NACC1 (Nucleus accumbens associated 1) in Chlorocebus sabaeus

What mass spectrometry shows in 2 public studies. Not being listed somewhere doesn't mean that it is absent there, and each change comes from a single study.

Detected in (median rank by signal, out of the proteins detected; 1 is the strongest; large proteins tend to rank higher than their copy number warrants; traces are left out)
COS-7 cells  rank 2300 of 7900 (1 study)
Vero E6 cells  rank 3400 of 6100 (1 study)
Vero E6 cells (Chlorocebus sabaeus with Severe acute respiratory syndrome coronavirus 2)  rank 3600 of 6100 (1 study)